Title: Protein content of goat (Capra hircus) ejaculated spermatozoa during liquid storage at 4 °C [1-416 of 2082]

Semen was collected from mature Guanzhong dairy goats by artificial vagina and diluted in a Tris–fructose–citrate extender with egg yolk and antibiotics. The spermatozoa were then kept at 4 °C for 0, 48 or 96 hours, the kind of chilled liquid storage used for artificial insemination. Whole-sperm protein was measured by isobaric-tag proteomics, and this page pools all storage times to show what the cells contain overall.

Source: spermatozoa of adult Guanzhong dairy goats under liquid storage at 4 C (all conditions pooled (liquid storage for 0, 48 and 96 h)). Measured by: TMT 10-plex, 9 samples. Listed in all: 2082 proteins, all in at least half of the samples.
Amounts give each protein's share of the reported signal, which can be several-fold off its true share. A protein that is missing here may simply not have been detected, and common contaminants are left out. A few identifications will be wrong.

dynein heavy chain 17, axonemal (XP_017919169.1): 1.3%; dynein heavy chain 8, axonemal (XP_017894805.1): 1.2%; A-kinase anchor protein 4 isoform X2 (XP_017899482.1): 1.1%; fibrous sheath-interacting protein 2 (XP_017922371.1): 0.99%; dynein heavy chain 7, axonemal (XP_005676348.1): 0.72%; uncharacterized protein KIAA1683 homolog (XP_017906919.1): 0.69%; seminal plasma protein PDC-109-like (XP_017918775.1): 0.69%; A-kinase anchor protein 3 isoform X1 (XP_017904100.1): 0.57%; tubulin alpha-3 chain (XP_017900124.1): 0.57%; outer dense fiber protein 2 isoform X9 (XP_017911378.1): 0.56%; dynein heavy chain 6, axonemal (XP_017910257.1): 0.55%; calmodulin (XP_017918132.1): 0.51%; ATP synthase subunit alpha, mitochondrial (XP_017895106.1): 0.51%; coiled-coil domain-containing protein 168 (XP_017911778.1): 0.51%; dynein heavy chain 1, axonemal (XP_017893780.1): 0.5%; tubulin beta-4B chain (XP_017911725.1): 0.49%; LOW QUALITY PROTEIN: dynein heavy chain 3, axonemal (XP_005697642.1): 0.49%; dynein heavy chain 12, axonemal (XP_017922162.1): 0.49%; dynein heavy chain 10, axonemal (XP_005691404.2): 0.47%; L-amino-acid oxidase isoform X2 (XP_017918306.1): 0.44%.
dynein heavy chain 2, axonemal (XP_017920084.1): 0.43%; alpha-enolase isoform X1 (XP_017915883.1): 0.43%; pyruvate kinase PKM isoform X2 (XP_005685234.1): 0.4%; cilia- and flagella-associated protein 45 isoform X5 (XP_005677297.1): 0.4%; LOW QUALITY PROTEIN: zonadhesin (XP_017895488.1): 0.4%; cilia- and flagella-associated protein 58 (XP_017897225.1): 0.37%; 2-oxoglutarate dehydrogenase, mitochondrial isoform X3 (XP_017902518.1): 0.35%; stabilizer of axonemal microtubules 1 (XP_017907410.1): 0.35%; LOW QUALITY PROTEIN: hydrocephalus-inducing protein homolog (XP_017918649.1): 0.34%; hexokinase-1 (XP_017897815.1): 0.34%; cylicin-1 (XP_005700641.2): 0.33%; pyruvate dehydrogenase E1 component subunit alpha, testis-specific form, mitochondrial isoform X1 (XP_005681461.1): 0.32%; EF-hand calcium-binding domain-containing protein 6 (XP_013819765.2): 0.32%; actin-related protein T2 (XP_005690821.2): 0.31%; EF-hand domain-containing family member C2 (XP_017899169.1): 0.31%; cilia- and flagella-associated protein 57 (XP_017898244.1): 0.31%; glutathione S-transferase Mu 3 (XP_005677994.1): 0.31%; leucine-rich repeat-containing protein 37A-like (XP_017919503.1): 0.3%; tektin-5 (XP_017895589.1): 0.29%; heat shock 70 kDa protein 1-like isoform X1 (XP_005696627.1): 0.29%.
trifunctional enzyme subunit alpha, mitochondrial (XP_005686992.1): 0.29%; cilia- and flagella-associated protein 44 (XP_005674985.2): 0.29%; angiotensin-converting enzyme isoform X2 (XP_017920816.1): 0.28%; coiled-coil domain-containing protein 136 isoform X3 (XP_017902450.1): 0.28%; coiled-coil domain-containing protein 105 (XP_017907237.1): 0.28%; coiled-coil domain-containing protein 39 (XP_005675285.2): 0.27%; cytosolic 5-nucleotidase 1B isoform X3 (XP_005687038.2): 0.27%; phosphoglycerate kinase 2 (XP_005696459.1): 0.27%; outer dense fiber protein 1 (NP_001301262.1): 0.26%; fructose-bisphosphate aldolase A isoform X1 (XP_005697728.1): 0.26%; ADP/ATP translocase 4 (XP_005691327.1): 0.26%; calicin (XP_017908321.1): 0.25%; pyruvate dehydrogenase E1 component subunit beta, mitochondrial (XP_005695840.1): 0.25%; transitional endoplasmic reticulum ATPase (XP_017907601.1): 0.25%; EF-hand domain-containing protein 1 isoform X1 (XP_005696472.1): 0.24%; lysozyme-like protein 1 (XP_005688070.1): 0.24%; cylicin-2 (XP_005684315.2): 0.24%; trifunctional enzyme subunit beta, mitochondrial isoform X1 (XP_005686991.1): 0.24%; acrosomal protein SP-10 isoform X3 (XP_005699655.2): 0.24%; cilia- and flagella-associated protein 43 (XP_017897232.1): 0.23%.
succinyl-CoA:3-ketoacid coenzyme A transferase 2, mitochondrial (XP_017897674.1): 0.23%; T-complex protein 1 subunit epsilon (XP_005694919.1): 0.23%; dynein intermediate chain 1, axonemal isoform X2 (XP_005684132.1): 0.23%; coiled-coil domain-containing protein 40 (XP_017919132.1): 0.23%; hyaluronidase PH-20 (XP_013818892.1): 0.23%; dynein regulatory complex protein 1 isoform X1 (XP_005686989.2): 0.22%; actin, cytoplasmic 2 (XP_017919092.1): 0.22%; ATP synthase subunit beta, mitochondrial (XP_005680388.1): 0.22%; actin-like protein 7A (XP_005684335.1): 0.22%; leucine zipper protein 2 isoform X1 (XP_017899078.1): 0.22%; spermatid-specific manchette-related protein 1 isoform X2 (XP_017907875.1): 0.22%; Alstrom syndrome protein 1 isoform X2 (XP_017910522.1): 0.21%; ATP-dependent 6-phosphofructokinase, platelet type (XP_017912825.1): 0.21%; spermatogenesis-associated protein 31C2 (XP_013821539.2): 0.21%; protein FAM166A (XP_005701815.2): 0.21%; tektin-3 (XP_005693646.1): 0.21%; growth arrest-specific protein 8 (XP_013826463.1): 0.2%; carboxypeptidase Q (XP_017913747.1): 0.2%; tektin-2 (XP_017897044.1): 0.2%; fibronectin type III domain-containing protein 8 (XP_005693264.1): 0.2%.
arylsulfatase A (XP_005701653.1): 0.2%; cAMP-dependent protein kinase type II-alpha regulatory subunit (XP_013828967.1): 0.2%; actin-related protein T3 (XP_005675398.1): 0.2%; coiled-coil domain-containing protein 173 isoform X1 (XP_005676051.2): 0.2%; fumarate hydratase, mitochondrial (XP_017915766.1): 0.2%; tektin-4 (XP_017895566.1): 0.2%; T-complex protein 1 subunit delta (XP_017910896.1): 0.2%; T-complex protein 1 subunit beta (XP_005680244.1): 0.19%; protein FAM81B (XP_005683495.1): 0.19%; meiosis-specific nuclear structural protein 1 (XP_005685785.1): 0.19%; uncharacterized protein C7orf31 homolog (XP_005679343.1): 0.19%; sodium/potassium-transporting ATPase subunit alpha-4 isoform X1 (XP_005677289.2): 0.19%; putative spermatogenesis-associated protein 31D3 (XP_013832758.2): 0.19%; GLIPR1-like protein 1 (XP_005679785.2): 0.19%; protein FAM71B (XP_005683282.2): 0.19%; serum albumin (XP_005681801.1): 0.19%; heat shock protein HSP 90-alpha (XP_017921728.1): 0.18%; stress-70 protein, mitochondrial (XP_005683052.1): 0.18%; NADH-ubiquinone oxidoreductase 75 kDa subunit, mitochondrial (XP_005676471.1): 0.18%; malate dehydrogenase, mitochondrial (XP_017896186.1): 0.18%.
coiled-coil domain-containing protein 183 (XP_017911673.1): 0.18%; glutamine synthetase (XP_017916176.1): 0.18%; tubulin polymerization-promoting protein family member 2 isoform X3 (XP_017910019.1): 0.18%; T-complex protein 1 subunit theta isoform X2 (XP_005674770.2): 0.18%; clusterin (XP_017907364.1): 0.18%; carnitine O-acetyltransferase isoform X2 (XP_017911436.1): 0.18%; MICOS complex subunit MIC60 isoform X2 (XP_017910853.1): 0.18%; succinyl-CoA ligase (XP_017893706.1): 0.18%; coiled-coil domain-containing protein 114 isoform X2 (XP_017918187.1): 0.18%; acrosin-binding protein (XP_017904551.1): 0.18%; disintegrin and metalloproteinase domain-containing protein 1a-like (XP_017916772.1): 0.17%; armadillo repeat-containing protein 3 isoform X1 (XP_005687992.2): 0.17%; citrate synthase, mitochondrial (XP_013819401.1): 0.17%; EGF-like repeat and discoidin I-like domain-containing protein 3 isoform X2 (XP_005683458.2): 0.17%; cathepsin F precursor (NP_001301281.1): 0.17%; profilin-3 (XP_017906102.1): 0.17%; coiled-coil domain-containing protein 81 isoform X1 (XP_005699496.2): 0.17%; ATP-binding cassette sub-family A member 3-like (XP_017895354.1): 0.17%; Lactotransferrin (LTF): 0.17%; calcium-binding tyrosine phosphorylation-regulated protein isoform X1 (XP_017894961.1): 0.17%.
glycerol kinase (XP_017893826.1): 0.17%; enkurin (XP_005687999.1): 0.17%; kinesin-like protein KIF9 isoform X2 (XP_017922344.1): 0.17%; thioredoxin domain-containing protein 3 isoform X1 (XP_005679202.1): 0.17%; angiotensin-converting enzyme (XP_017919506.1): 0.16%; succinate dehydrogenase [ubiquinone] flavoprotein subunit, mitochondrial (XP_017921145.1): 0.16%; deoxyribonuclease gamma (XP_005695850.1): 0.16%; tetratricopeptide repeat protein 25 (XP_005693893.1): 0.16%; dynein regulatory complex subunit 7 isoform X1 (XP_005692086.1): 0.16%; maestro heat-like repeat-containing protein family member 2B (XP_005694810.2): 0.16%; phosphoglycerate mutase 2 (XP_005695544.1): 0.16%; coiled-coil domain-containing protein 151 (XP_017906616.1): 0.16%; LOW QUALITY PROTEIN: nuclear pore membrane glycoprotein 210-like (XP_013832534.2): 0.16%; heat shock-related 70 kDa protein 2 (NP_001301232.1): 0.16%; isocitrate dehydrogenase (XP_017921629.1): 0.16%; NADH dehydrogenase [ubiquinone] 1 alpha subcomplex subunit 10, mitochondrial (XP_017895599.1): 0.16%; outer dense fiber protein 3 (XP_005700146.2): 0.16%; cilia- and flagella-associated protein 52 isoform X1 (XP_005693621.2): 0.16%; WD repeat-containing protein 64 (XP_005690627.2): 0.15%; sperm flagellar protein 2 (XP_017921260.1): 0.15%.
adenylate kinase 8 isoform X3 (XP_017911533.1): 0.15%; acyl-CoA dehydrogenase family member 9, mitochondrial isoform X1 (XP_017893730.1): 0.15%; ras-related protein Rab-2A (NP_001301111.1): 0.15%; epididymis-specific alpha-mannosidase-like (XP_017905445.1): 0.15%; izumo sperm-egg fusion protein 4 isoform X2 (XP_005682666.1): 0.15%; septin-4 isoform X3 (XP_017919615.1): 0.15%; androglobin (XP_017908803.1): 0.15%; T-complex protein 1 subunit gamma (XP_005677403.1): 0.15%; acetyl-CoA acetyltransferase, mitochondrial (XP_017915329.1): 0.15%; phospholipid hydroperoxide glutathione peroxidase, mitochondrial precursor (NP_001272641.1): 0.15%; very long-chain specific acyl-CoA dehydrogenase, mitochondrial isoform X1 (XP_005693540.1): 0.15%; coiled-coil domain-containing protein 63 (XP_005691503.1): 0.15%; methyl-CpG-binding domain protein 1 isoform X14 (XP_013829820.2): 0.15%; coiled-coil domain-containing protein 27 (XP_005690897.2): 0.14%; regulator of G-protein signaling 22 isoform X5 (XP_017913789.1): 0.14%; EF-hand calcium-binding domain-containing protein 5 (XP_017919479.1): 0.14%; spermadhesin-1 (XP_005698630.1): 0.14%; vesicle-fusing ATPase isoform X2 (XP_017920766.1): 0.14%; ropporin-1-like protein (XP_005694915.1): 0.14%; adenylate kinase 9 (XP_017909002.1): 0.14%.
heat shock 70 kDa protein 4L (XP_005691325.1): 0.14%; triosephosphate isomerase (XP_017904037.1): 0.14%; clathrin heavy chain 1 isoform X4 (XP_017919631.1): 0.14%; protein phosphatase 1 regulatory subunit 32 (XP_017898228.1): 0.14%; cilia- and flagella-associated protein 47 (XP_017899181.1): 0.14%; glycerol-3-phosphate dehydrogenase, mitochondrial isoform X2 (XP_017918736.1): 0.14%; uncharacterized protein LOC102184370 isoform X3 (XP_013827730.1): 0.14%; NADH-cytochrome b5 reductase 1 (XP_017916332.1): 0.14%; 3-hydroxyisobutyrate dehydrogenase, mitochondrial (XP_005679416.2): 0.14%; 5-oxoprolinase isoform X1 (XP_017914193.1): 0.14%; NADH dehydrogenase [ubiquinone] flavoprotein 1, mitochondrial (XP_017898959.1): 0.14%; medium-chain specific acyl-CoA dehydrogenase, mitochondrial isoform X1 (XP_017901034.1): 0.13%; cullin-3 isoform X1 (XP_017914384.1): 0.13%; T-complex protein 1 subunit eta (XP_005686428.1): 0.13%; enoyl-CoA hydratase, mitochondrial (XP_017896763.1): 0.13%; aspartate aminotransferase, mitochondrial (XP_005692154.2): 0.13%; aconitate hydratase, mitochondrial (XP_017904312.1): 0.13%; ras GTPase-activating-like protein IQGAP2 (XP_005685118.3): 0.13%; ATP synthase subunit O, mitochondrial (XP_005674722.1): 0.13%; voltage-dependent anion-selective channel protein 2 (XP_017897924.1): 0.13%.
sperm equatorial segment protein 1 (XP_017909303.1): 0.13%; adenylate kinase isoenzyme 1 (XP_017911321.1): 0.13%; uncharacterized protein C6orf10 homolog (XP_017894142.1): 0.13%; long-chain-fatty-acid--CoA ligase ACSBG2 (XP_017906413.1): 0.13%; septin-7 isoform X2 (XP_017902634.1): 0.13%; succinyl-CoA:3-ketoacid coenzyme A transferase 1, mitochondrial (XP_013828239.1): 0.13%; tektin-1 (XP_005693478.2): 0.13%; D-beta-hydroxybutyrate dehydrogenase, mitochondrial isoform X2 (XP_017901957.1): 0.13%; serine/threonine-protein phosphatase PP1-gamma catalytic subunit (XP_017916745.1): 0.13%; acetyl-coenzyme A synthetase 2-like, mitochondrial (XP_017912771.1): 0.13%; isobutyryl-CoA dehydrogenase, mitochondrial (XP_017914891.1): 0.13%; IQ and AAA domain-containing protein 1-like (XP_017902955.1): 0.13%; hydroxysteroid dehydrogenase-like protein 2 isoform X1 (XP_005684366.2): 0.13%; lactate dehydrogenase (NP_001272647.1): 0.13%; 3-ketoacyl-CoA thiolase, mitochondrial (XP_017895124.1): 0.12%; isocitrate dehydrogenase (XP_017921510.1): 0.12%; UBX domain-containing protein 11 isoform X1 (XP_017911805.1): 0.12%; short-chain specific acyl-CoA dehydrogenase, mitochondrial (XP_017916611.1): 0.12%; protein FAM71E2 (XP_017918725.1): 0.12%; plasma membrane calcium-transporting ATPase 4 isoform X2 (XP_017915631.1): 0.12%.
WD repeat-containing protein 63 (XP_017901177.1): 0.12%; adenylate kinase 7 (XP_005695428.1): 0.12%; uncharacterized protein C9orf117 homolog (XP_017911304.1): 0.12%; ankyrin repeat and EF-hand domain-containing protein 1 (XP_005687868.1): 0.12%; coiled-coil domain-containing protein 96 (XP_013820276.2): 0.12%; casein kinase II subunit alpha isoform X1 (XP_017917553.1): 0.12%; radial spoke head protein 9 homolog (XP_005696407.1): 0.12%; testis-specific serine/threonine-protein kinase 1 (XP_013817744.2): 0.12%; NADH dehydrogenase [ubiquinone] iron-sulfur protein 2, mitochondrial (XP_013831079.1): 0.12%; RIB43A-like with coiled-coils protein 2 (XP_005681271.1): 0.12%; sperm-associated antigen 17 (XP_017902002.1): 0.12%; uncharacterized protein C3orf30 homolog (XP_005675037.1): 0.12%; epididymal sperm-binding protein 1 (XP_005692730.1): 0.12%; cilia- and flagella-associated protein 46 (XP_017896588.1): 0.12%; actin-like protein 9 (XP_005682547.2): 0.12%; 14-3-3 protein zeta/delta (XP_017913803.1): 0.12%; LOW QUALITY PROTEIN: coiled-coil domain-containing protein 180 (XP_013821462.2): 0.12%; casein kinase I isoform X8 (XP_017905666.1): 0.12%; uncharacterized protein C17orf47 homolog (XP_013827239.1): 0.12%; cilia- and flagella-associated protein 54 isoform X2 (XP_005680687.3): 0.12%.
sperm-associated antigen 8 isoform X3 (XP_005683910.1): 0.12%; coiled-coil domain-containing protein 146 (XP_005679156.1): 0.12%; lamin (XP_017901769.1): 0.12%; isocitrate dehydrogenase (XP_017912933.1): 0.12%; galectin-3-binding protein isoform X2 (XP_017919161.1): 0.12%; F-actin-capping protein subunit beta (XP_017910295.1): 0.11%; cilia- and flagella-associated protein 161 (XP_005695129.1): 0.11%; dynein regulatory complex subunit 3 (XP_005693679.1): 0.11%; coiled-coil domain-containing protein 108 (XP_017914790.1): 0.11%; glia-derived nexin (XP_017914389.1): 0.11%; T-complex protein 1 subunit zeta-2 isoform X1 (XP_005693267.1): 0.11%; 4-trimethylaminobutyraldehyde dehydrogenase (XP_017901922.1): 0.11%; acyl-coenzyme A thioesterase 9, mitochondrial (XP_017899411.1): 0.11%; Superoxide dismutase [Cu-Zn] (SOD1): 0.11%; phospholipid-transporting ATPase IK (XP_017907140.1): 0.11%; uncharacterized protein C6orf163 homolog (XP_005684760.1): 0.11%; coiled-coil domain-containing protein 65 (XP_005680069.2): 0.11%; ubiquitin-like modifier-activating enzyme 6 isoform X2 (XP_017904997.1): 0.11%; sorbitol dehydrogenase (XP_005685883.2): 0.11%; LOW QUALITY PROTEIN: glutamine-rich protein 2 (XP_017919511.1): 0.11%.
cytochrome b-c1 complex subunit 1, mitochondrial (XP_005696045.2): 0.11%; glyceraldehyde-3-phosphate dehydrogenase, testis-specific (XP_017918893.1): 0.11%; cytosol aminopeptidase (XP_017904808.1): 0.11%; dnaJ homolog subfamily B member 13 (XP_005690020.1): 0.11%; cilia- and flagella-associated protein 61 (XP_017912747.1): 0.1%; isoaspartyl peptidase/L-asparaginase (XP_017898970.1): 0.1%; cAMP-dependent protein kinase type I-alpha regulatory subunit (XP_017919424.1): 0.1%; ATP-dependent 6-phosphofructokinase, muscle type (XP_017903353.1): 0.1%; protein FAM161A isoform X2 (XP_017910895.1): 0.1%; alpha-mannosidase 2C1 isoform X1 (XP_017921478.1): 0.1%; L-lactate dehydrogenase C chain isoform X2 (XP_005699589.1): 0.1%; LOW QUALITY PROTEIN: EF-hand domain-containing family member B (XP_017908716.1): 0.1%; ATP-dependent Clp protease proteolytic subunit, mitochondrial (XP_017906416.1): 0.1%; extracellular matrix protein 1 isoform X4 (XP_005677724.2): 0.1%; nucleoside diphosphate kinase 7 isoform X1 (XP_005690671.2): 0.1%; lon protease homolog, mitochondrial (XP_005682567.3): 0.1%; GTP:AMP phosphotransferase AK3, mitochondrial (XP_005683818.3): 0.1%; 26S proteasome non-ATPase regulatory subunit 1 (XP_017913722.1): 0.099%; AFG3-like protein 2 (XP_017895044.1): 0.099%; armadillo repeat-containing protein 4 (XP_017912705.1): 0.099%.
huntingtin-interacting protein 1 isoform X4 (XP_017896038.1): 0.099%; milk fat globule-EGF factor 8 protein precursor (NP_001301241.1): 0.098%; dihydrolipoyllysine-residue acetyltransferase component of pyruvate dehydrogenase complex, mitochondrial (XP_017915273.1): 0.098%; ATP synthase F(0) complex subunit B1, mitochondrial (XP_005677954.1): 0.097%; electron transfer flavoprotein-ubiquinone oxidoreductase, mitochondrial isoform X2 (XP_005691358.2): 0.096%; filamin-B isoform X4 (XP_005695856.2): 0.096%; actin-like protein 7B (XP_017908332.1): 0.096%; putative uncharacterized protein DDB_G0294196 (XP_005693953.1): 0.096%; maestro heat-like repeat-containing protein family member 1 isoform X3 (XP_017914210.1): 0.096%; fructose-1,6-bisphosphatase 1 (XP_005684195.1): 0.095%; hydroxyacylglutathione hydrolase, mitochondrial (XP_017896181.1): 0.095%; NAD(P) transhydrogenase, mitochondrial (XP_013828228.1): 0.095%; glucose-6-phosphate isomerase (XP_017917783.1): 0.094%; beta-defensin 126 precursor (NP_001279991.1): 0.094%; propionyl-CoA carboxylase alpha chain, mitochondrial (XP_017911876.1): 0.093%; methylmalonate-semialdehyde dehydrogenase [acylating], mitochondrial (XP_017909466.1): 0.093%; triokinase/FMN cyclase (XP_017898582.1): 0.093%; calmin isoform X3 (XP_017921887.1): 0.093%; ATP-binding cassette sub-family A member 17 isoform X1 (XP_017896406.1): 0.092%; WD repeat-containing protein 66 (XP_017916788.1): 0.092%.
protein MAATS1 isoform X1 (XP_013818193.1): 0.092%; serine/threonine-protein phosphatase with EF-hands 1 (XP_017899508.1): 0.092%; prohibitin-2 (XP_017904031.1): 0.092%; fibrous sheath CABYR-binding protein (XP_017921452.1): 0.092%; isoleucine--tRNA ligase, mitochondrial (XP_017915657.1): 0.092%; myeloid leukemia factor 1 isoform X2 (XP_005675449.1): 0.091%; 60 kDa heat shock protein, mitochondrial (XP_017916768.1): 0.091%; probable serine carboxypeptidase CPVL (XP_017902588.1): 0.091%; phospholipid-transporting ATPase IG isoform X2 (XP_017899693.1): 0.09%; methylglutaconyl-CoA hydratase, mitochondrial (XP_005684292.3): 0.09%; NADH dehydrogenase [ubiquinone] 1 alpha subcomplex subunit 9, mitochondrial (XP_005681037.1): 0.09%; succinyl-CoA ligase (XP_017912243.1): 0.09%; isocitrate dehydrogenase (XP_017900261.1): 0.09%; protein FAM71A (XP_005691066.2): 0.09%; elongation factor 1-gamma (XP_005699833.1): 0.09%; presequence protease, mitochondrial isoform X2 (XP_017912823.1): 0.089%; LOW QUALITY PROTEIN: inactive serine/threonine-protein kinase VRK3 (XP_013826970.2): 0.089%; L-lactate dehydrogenase A-like 6B (XP_005684993.1): 0.089%; cytochrome c oxidase subunit 4 isoform 1, mitochondrial (XP_017917306.1): 0.089%; inorganic pyrophosphatase 2, mitochondrial isoform X1 (XP_017904734.1): 0.089%.
tripeptidyl-peptidase 2 isoform X2 (XP_017911870.1): 0.089%; WD repeat-containing protein 78 (XP_013818190.1): 0.088%; speriolin (XP_017914188.1): 0.088%; MICOS complex subunit MIC19 (XP_005679539.2): 0.088%; 10 kDa heat shock protein, mitochondrial isoform X2 (XP_005676362.1): 0.088%; dynein light chain 2, cytoplasmic (XP_017919600.1): 0.088%; kelch-like protein 10 isoform X1 (XP_005693887.1): 0.088%; endoplasmin (XP_017903673.1): 0.088%; threonine synthase-like 1 (XP_013824002.2): 0.087%; ES1 protein homolog, mitochondrial (XP_017907359.1): 0.086%; ubiquitin-40S ribosomal protein S27a (XP_005686669.1): 0.086%; F-actin-capping protein subunit alpha-3 (XP_005680861.1): 0.086%; seminal plasma protein BSP-30 kDa-like (XP_017918673.1): 0.086%; cytochrome b-c1 complex subunit 7 (XP_005689281.1): 0.086%; sulfide:quinone oxidoreductase, mitochondrial (XP_017909645.1): 0.086%; radial spoke head protein 6 homolog A (XP_005692844.2): 0.086%; nucleoporin NUP188 homolog (XP_017911424.1): 0.086%; midkine isoform X2 (XP_017914648.1): 0.085%; deleted in lung and esophageal cancer protein 1 (XP_017922667.1): 0.085%; UPF0573 protein C2orf70 homolog (XP_005686986.1): 0.085%.
26S protease regulatory subunit 7 (XP_005679166.1): 0.085%; UPF0602 protein C4orf47 homolog isoform X1 (XP_017897624.1): 0.084%; sperm acrosome membrane-associated protein 3 isoform X1 (XP_017919056.1): 0.084%; protein FAM71D (XP_005686047.2): 0.084%; sperm acrosome membrane-associated protein 1 (XP_017909020.1): 0.084%; LETM1 and EF-hand domain-containing protein 1, mitochondrial (XP_017905301.1): 0.083%; testis-expressed sequence 33 protein (XP_013819554.1): 0.083%; phosphatidylethanolamine-binding protein 1 (XP_017917225.1): 0.083%; cytochrome b-c1 complex subunit 2, mitochondrial (XP_005697650.1): 0.083%; protein disulfide-isomerase A3 precursor (NP_001272661.1): 0.083%; uncharacterized protein C9orf171 homolog (XP_017911526.1): 0.082%; LOW QUALITY PROTEIN: carnitine O-palmitoyltransferase 1, muscle isoform (XP_017904483.1): 0.082%; long-chain-fatty-acid--CoA ligase 6 isoform X2 (XP_017906214.1): 0.082%; glycogen synthase kinase-3 alpha (XP_017917981.1): 0.082%; solute carrier family 2, facilitated glucose transporter member 3 (NP_001272670.1): 0.082%; uncharacterized protein C19orf45 homolog (XP_005682532.2): 0.082%; nuclear pore complex protein Nup93 isoform X1 (XP_017917507.1): 0.082%; uncharacterized protein C10orf82 homolog (XP_017896621.1): 0.082%; nuclear pore complex protein Nup155 (XP_005694840.2): 0.081%; polycystic kidney disease 2-like 2 protein isoform X4 (XP_013821040.1): 0.08%.
metalloproteinase inhibitor 2 (XP_017919163.1): 0.08%; dihydrolipoyllysine-residue succinyltransferase component of 2-oxoglutarate dehydrogenase complex, mitochondrial (XP_017909457.1): 0.08%; LOW QUALITY PROTEIN: testis, prostate and placenta-expressed protein (XP_013826491.1): 0.08%; cilia- and flagella-associated protein 70 (XP_005699258.1): 0.08%; lysosomal alpha-glucosidase isoform X2 (XP_017919131.1): 0.08%; coiled-coil domain-containing protein 113 isoform X2 (XP_005692100.1): 0.079%; parkin coregulated gene protein isoform X2 (XP_005685017.1): 0.079%; nuclear pore complex protein Nup205 (XP_005679559.1): 0.079%; leucine-rich repeat and death domain-containing protein 1 (XP_005678967.2): 0.079%; insulin-like peptide INSL6 (XP_005683754.1): 0.079%; pyruvate carboxylase, mitochondrial (XP_017898633.1): 0.079%; NADH dehydrogenase [ubiquinone] flavoprotein 2, mitochondrial (XP_017894874.1): 0.079%; mitochondrial import receptor subunit TOM34 (XP_017913404.1): 0.078%; translin-associated factor X-interacting protein 1 (XP_005692519.2): 0.078%; uncharacterized protein LOC108638005 (XP_017918242.1): 0.078%; alpha-2-macroglobulin isoform X2 (XP_017904016.1): 0.078%; hydroxyacyl-coenzyme A dehydrogenase, mitochondrial (XP_017904723.1): 0.078%; carnitine O-palmitoyltransferase 2, mitochondrial (XP_017899786.1): 0.078%; NAD-dependent malic enzyme, mitochondrial (XP_017895035.1): 0.078%; IQ domain-containing protein G isoform X1 (XP_005675109.1): 0.078%.
uncharacterized protein C7orf72 homolog (XP_005678948.1): 0.078%; V-type proton ATPase catalytic subunit A (XP_005674994.1): 0.077%; pyruvate dehydrogenase protein X component, mitochondrial (XP_005690144.1): 0.077%; aldose reductase (NP_001301216.1): 0.077%; aspartate aminotransferase, cytoplasmic (XP_005698373.1): 0.077%; alpha-aminoadipic semialdehyde dehydrogenase (XP_005682749.1): 0.077%; zona pellucida-binding protein 2 isoform X1 (XP_013827575.1): 0.077%; LOW QUALITY PROTEIN: dynein intermediate chain 2, axonemal (XP_017919519.1): 0.076%; sulfite oxidase, mitochondrial (XP_017903586.1): 0.076%; transcription factor A, mitochondrial (XP_005699428.1): 0.076%; erlin-2 (XP_017897493.1): 0.076%; 26S proteasome non-ATPase regulatory subunit 13 isoform X2 (XP_017899910.1): 0.076%; DPY30 domain-containing protein 1 (XP_017897666.1): 0.075%; cytochrome c oxidase subunit 5B, mitochondrial (XP_005686319.1): 0.075%; enoyl-CoA delta isomerase 2, mitochondrial isoform X6 (XP_017894529.1): 0.075%; coiled-coil domain-containing protein 7 (XP_017912340.1): 0.075%; sperm-associated antigen 16 protein (XP_005676556.1): 0.074%; uncharacterized protein C9orf135 homolog (XP_017908314.1): 0.074%; equatorin (XP_017907375.1): 0.074%; betaine--homocysteine S-methyltransferase 1 (XP_005685128.1): 0.074%.
cytochrome c oxidase subunit 6B2 (XP_017918565.1): 0.074%; dihydrolipoyl dehydrogenase, mitochondrial (XP_005679197.2): 0.074%; radial spoke head protein 3 homolog (XP_017908911.1): 0.073%; T-complex protein 1 subunit alpha (XP_005685004.1): 0.073%; 26S protease regulatory subunit 4 (XP_017909335.1): 0.073%; von Willebrand factor A domain-containing protein 8 (XP_017912284.1): 0.073%; beta-hexosaminidase subunit beta (XP_017921030.1): 0.072%; testis anion transporter 1 isoform X1 (XP_017894278.1): 0.072%; testicular haploid expressed gene protein (XP_005682935.1): 0.072%; electron transfer flavoprotein subunit beta (XP_017918453.1): 0.072%; adenylate kinase 2, mitochondrial isoform X2 (XP_005676741.1): 0.072%; mitochondrial chaperone BCS1 (XP_005676603.1): 0.072%; ATP synthase-coupling factor 6, mitochondrial (XP_005674787.1): 0.072%; NADH dehydrogenase [ubiquinone] iron-sulfur protein 3, mitochondrial (XP_017914578.1): 0.072%; uncharacterized protein C1orf194 homolog isoform X1 (XP_005678020.1): 0.072%; proteasome subunit alpha type-6 (NP_001272627.1): 0.072%; anthrax toxin receptor-like (XP_017897645.1): 0.072%; CDGSH iron-sulfur domain-containing protein 1 isoform X2 (XP_005698204.1): 0.071%; protein MENT (XP_017901549.1): 0.071%; testis-specific serine/threonine-protein kinase 4 isoform X1 (XP_017910117.1): 0.071%.
dynein light chain 1, axonemal (XP_005686112.1): 0.071%; 14-3-3 protein epsilon isoform X2 (XP_017919871.1): 0.071%; beta-galactosidase (XP_017922653.1): 0.07%; fatty acid-binding protein, epidermal (XP_017913867.1): 0.07%; sperm acrosome-associated protein 9 (XP_017911535.1): 0.07%; peroxiredoxin-5, mitochondrial (XP_005699913.2): 0.07%; septin-12 isoform X1 (XP_017895586.1): 0.07%; testicular haploid expressed gene protein-like (XP_013819973.1): 0.069%; epididymal-specific lipocalin-5-like (XP_017910282.1): 0.069%; prohibitin (XP_017920403.1): 0.069%; FUN14 domain-containing protein 2 (XP_017900530.1): 0.069%; ubiquitin carboxyl-terminal hydrolase 7 isoform X1 (XP_017896099.1): 0.069%; transcription elongation factor B polypeptide 2 (XP_017895641.1): 0.069%; 78 kDa glucose-regulated protein isoform X1 (XP_005687195.1): 0.069%; disintegrin and metalloproteinase domain-containing protein 2 isoform X2 (XP_005698904.1): 0.069%; sodium/potassium-transporting ATPase subunit beta-3 (XP_017905179.1): 0.068%.

The most intense proteins are flagellar components: axonemal dynein heavy chains, A-kinase anchor proteins 3 and 4 and fibrous-sheath-interacting protein 2 of the fibrous sheath, outer dense fibre proteins, tubulins and cilia- and flagella-associated proteins. Glycolytic enzymes that power sperm motility are also near the top, including alpha-enolase, pyruvate kinase PKM, hexokinase-1, the sperm-specific phosphoglycerate kinase 2 and aldolase A. A PDC-109-like seminal plasma protein ranks high because ejaculated sperm carry seminal plasma proteins bound to their surface. Values are each protein's share of the total measured signal, not absolute amounts. The nine replicates (three per storage time) were drawn from the semen of six goats, so they are not nine independent animals.